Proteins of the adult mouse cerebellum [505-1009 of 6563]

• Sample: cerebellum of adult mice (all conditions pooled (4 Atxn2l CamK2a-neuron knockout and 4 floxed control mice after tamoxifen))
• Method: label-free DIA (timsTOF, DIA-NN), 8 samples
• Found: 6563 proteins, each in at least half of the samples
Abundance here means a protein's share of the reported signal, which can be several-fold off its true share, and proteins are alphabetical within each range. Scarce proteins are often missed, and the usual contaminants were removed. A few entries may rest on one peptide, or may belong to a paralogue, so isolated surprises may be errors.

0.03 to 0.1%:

• AAK1
• ABI1
• ACLY
• ACTR3
• ADD2
• ADH5
• AFG3L2
• AHCYL2
• AIFM1
• AK1
• ALDH1A1
• AP1B1
• AP2A2
• APOE
• ARHGDIA
• ARPC3
• ARPC5
• ATP5PD
• ATP8A1
• BDH1
• BIN1
• BSN
• BTBD17
• CAMK2A
• CAPZA2
• CBR1
• CCT4
• CCT5
• CD9
• CHCHD4
• CHN2
• CHORDC1
• CIRBP
• CLASP2
• CLIC4
• CNBP
• COPS2
• COPS3
• CPLX1
• CTNNB1
• CYB5R3
• CYC1
• CYRIB
• DCTN1
• DCTN2
• DDAH2
• DDB1
• DDX3X
• DDX5
• DHX9
• DLG4
• DNAJA1
• DNAJA2
• DNM3
• DPP6
• DTNA
• DUSP3
• DYNC1LI1
• EEF1G
• EFHD2
• EHD1
• EIF4H
• FARSA
• FKBP1A
• FUBP1
• G3BP2
• G6PD
• GAD1
• GDAP1L1
• GNAI2
• GNG12
• GNG13
• GPHN
• GPR37L1
• GRID2
• GRM1
• GSN
• HADHB
• HDHD2
• HMGA1
• HNRNPF
• HNRNPLL
• HRAS
• HSDL2
• HSPA12A
• HSPA4L
• ICMT
• IPO5
• ISCU
• IVD
• KCNA1
• KCNA2
• KLC1
• LASP1
• LETM1
• LGI1
• MAOB
• MAP4
• MAPK3
• MICAL3
• MINDY2
• MPI
• MYEF2
• MYH9
• MYO5A
• NAP1L1
• NCKAP1
• NDUFB9
• NHERF1
• NIPSNAP1
• NNT
• NPEPPS
• NPM1
• NRCAM
• NRXN3
• OLA1
• OMG
• PAFAH1B2
• PAK1
• PC
• PCSK1N
• PEA15
• PI4KA
• PICALM
• PLAA
• PLCB1
• PLCB4
• PLEC
• PLS3
• PPID
• PPP3R1
• PRUNE2
• PSD3
• PSMA1
• PSMA4
• PSMA6
• PSMC2
• PSMC5
• PSMD1
• PSMD6
• PTPN11
• PYCR3
• PYGM
• RAB10
• RAB5A
• RAB6A
• RACK1
• RAP1A
• RAP1GDS1
• RBM14
• RBMX
• REEP1
• REEP5
• RGS7
• RMDN3
• RPL10A
• RPL11
• RPL12
• RPL22
• RPL27A
• RPL30
• RPL35A
• RPL8
• RPN1
• RPS11
• RPS15A
• RPS18
• RPS25
• RPS27A
• SAFB
• SAMM50
• SFXN3
• SGTA
• SLC25A4
• SLC6A17
• SLC8A2
• SND1
• SNRPC
• SNU13
• STK39
• STRAP
• SYNJ1
• TAGLN
• TARDBP
• TCP1
• TFG
• TPM1
• TPT1
• TRIM28
• TXNL1
• U2AF2
• UGP2
• VAMP2
• VARS1
• VCL
• VPS29
• VPS35
• WARS1
• YARS1

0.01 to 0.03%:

• ABLIM2
• ACAA2
• ACADM
• ACO1
• ACP1
• ACSBG1
• ACSL6
• ACTN1
• ACTR1A
• ADAM22
• ADD3
• ADK
• AGRN
• AHSA1
• AKR1B10
• ALYREF
• ANK3
• ANP32E
• ANXA7
• AP3B2
• API5
• ARHGEF33
• ARL8B
• ARPC1A
• ARRB1
• ATIC
• BAIAP2
• BANF1
• BLMH
• BPHL
• BPNT1
• BRK1
• BUB3
• C12orf57
• CACNA2D1
• CACNB4
• CACNG2
• CACYBP
• CADM4
• CAP2
• CAPRIN1
• CASK
• CCAR2
• CCDC50
• CCT6A
• CCT6B
• CELF1
• CEP76
• CHCHD3
• CISD2
• CKAP5
• CLIC1
• CMAS
• CNN3
• CNTN2
• CNTNAP1
• CNTNAP2
• COPS4
• COPS5
• COPS6
• CORO1A
• CORO2B
• CPSF7
• CRIP1
• CRK
• CRYZL1
• CSDE1
• CSNK2B
• CTBP1
• CTNNA2
• CYFIP2
• DARS1
• DAZAP1
• DBN1
• DBNL
• DCLK2
• DDX17
• DECR1
• DENR
• DIRAS2
• DLG2
• DMTN
• DPYSL5
• DTD1
• EIF3D
• EIF3J
• EIF4A1
• EIF4A3
• EML5
• EPB41
• EPB41L2
• EPDR1
• EPN2
• EPS15L1
• ERC1
• ERP29
• FAHD2B
• FAM98B
• FAU
• FECH
• FGG
• FKBP2
• FLNA
• FXR1
• FXR2
• FXYD1
• GABARAPL1
• GABRB2
• GCAT
• GDAP1
• GMFB
• GMPS
• GNAS
• GNG5
• GRIA2
• GRIPAP1
• GSTM3
• HACL1
• HADHA
• HGS
• HNRNPA0
• HOPX
• HPX
• HSPA12B
• HYOU1
• IDH1
• ILF3
• INPP4A
• IQSEC1
• KCNAB2
• KCNC3
• KCNJ10
• KIF21A
• KIF5B
• KIF5C
• LGALS1
• LGALSL
• LIN7C
• LLGL1
• LONP1
• LRP1
• MACROH2A2
• MAT2A
• ME1
• MPP2
• MTHFD1
• MTPN
• MYH14
• MYO18A
• MYO6
• NAA50
• NARS1
• NCALD
• NCDN
• NDRG4
• NDUFB3
• NDUFB8
• NDUFS6
• NDUFS8
• NECAP1
• NFU1
• NIPSNAP2
• NOVA1
• NPTN
• NPTX1
• NRN1
• NSFL1C
• NUCB1
• NUTF2
• OSBPL1A
• OXR1
• PABPC1
• PAICS
• PALS2
• PCLO
• PDAP1
• PDCD6IP
• PDIA4
• PDXK
• PEPD
• PFKP
• PGD
• PGP
• PGRMC1
• PHB1
• PHF5A
• PHPT1
• PIP4K2B
• PIP4K2C
• PITPNB
• PPA1
• PPM1A
• PPM1H
• PPP1CB
• PPP1CC
• PPP1R7
• PPP1R9B
• PPP2R5D
• PPP5C
• PRDX2
• PRKAR1A
• PRKCB
• PRMT1
• PRMT5
• PSAT1
• PSMB1
• PSMB2
• PSMB6
• PSMB7
• PSMC3
• PSMC6
• PSMD11
• PSMD12
• PSMD2
• PTBP2
• PTPA
• PTPRZ1
• PURB
• RAB18
• RAB21
• RAB35
• RAB3C
• RAB5B
• RAB5C
• RAB6B
• RABEP1
• RAD23A
• RALB
• RANBP1
• RANBP3
• RANGAP1
• RASAL3
• RBM39
• RCN2
• RDX
• REEP3
• RHEB
• RIMS1
• RNF214
• RNPS1
• ROCK2
• RPL13
• RPL24
• RPL36
• RPL37A
• RPL4
• RPN2
• RPS16
• RPS21
• RPS29
• RPS5
• RTRAF
• RUFY3
• RUVBL2
• SCAMP1
• SCN2A
• SEPTIN5
• SETD7
• SHANK1
• SLC12A2
• SLC4A10
• SMC1A
• SMS
• SNCA
• SNCB
• SNRPD1
• SNTA1
• SNW1
• SNX6
• SPARC
• SPTB
• SRCIN1
• SRI
• SRRT
• SRSF7
• STAM
• STMN1
• STRN3
• SUMO2
• THRAP3
• TIMM10
• TIMM9
• TINAGL1
• TLN1
• TLN2
• TMED10
• TMEM65
• TOM1L2
• TPPP3
• TRIM2
• TRIO
• TTC7B
• TXN2
• UBA3
• UBE2I
• UBE2M
• UBR4
• UBTF
• USP14
• USP24
• USP38
• USP5
• VAMP1
• VAT1
• VAT1L
• WDR7